## ARF3 – ADP-ribosylation factor 3, Saccharomyces cerevisiae [P40994]

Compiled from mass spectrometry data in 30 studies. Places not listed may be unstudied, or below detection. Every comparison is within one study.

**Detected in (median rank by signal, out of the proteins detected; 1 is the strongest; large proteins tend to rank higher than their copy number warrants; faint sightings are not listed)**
- cultured cells | no. 2300 of 3800 (30 studies, middle half 2000 to 2400)

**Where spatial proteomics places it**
- plasma membrane (UniProt gives Golgi) | yeast cells

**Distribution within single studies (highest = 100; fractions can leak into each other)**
- fractions of cultured cells: 6,000 g pellet 100, 1,000 g pellet 95, 3,000 g pellet 91, 12,000 g pellet 78, down to 24,000 g pellet 27

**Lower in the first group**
- clarified lysate of Saccharomyces cerevisiae BY4742 cells from log-phase culture | desiccated and rehydrated soluble fraction vs total lysate | 2.2x (n=3)